Title: EMP1-trafficking protein (PF3D7_0730900) in Plasmodium falciparum

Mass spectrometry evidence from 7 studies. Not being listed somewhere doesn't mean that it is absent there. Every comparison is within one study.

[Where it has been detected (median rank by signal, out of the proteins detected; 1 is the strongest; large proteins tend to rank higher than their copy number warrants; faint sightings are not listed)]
* gametocytes; no. 480 of 4300 (1 study)
* asexual blood stage (Plasmodium falciparum with Homo sapiens); no. 720 of 5900 (1 study)
* cultured cells; no. 1300 of 3800 (2 studies, 1000 to 1500)
* cultured cells (Plasmodium falciparum with Homo sapiens); no. 1000 of 2500 (1 study)
* stage V gametocytes; no. 990 of 2300 (1 study)

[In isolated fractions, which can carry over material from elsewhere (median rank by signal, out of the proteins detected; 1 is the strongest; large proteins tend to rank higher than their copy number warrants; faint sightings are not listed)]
* gametocytes, 45-60% sucrose fraction; no. 61 of 1700 (1 study)
* gametocytes, 35-45% sucrose fraction; no. 100 of 1700 (1 study)
* gametocytes, 25-35% sucrose fraction; no. 110 of 1600 (1 study)

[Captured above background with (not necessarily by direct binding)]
* PfSAMS-GFP-BirA pull-down vs wild-type NF54 control pull-down — streptavidin pull-downs from schizont-stage Plasmodium falciparum NF54 parasites cultured in human erythrocytes — quantified only in PfSAMS BioID (n=3)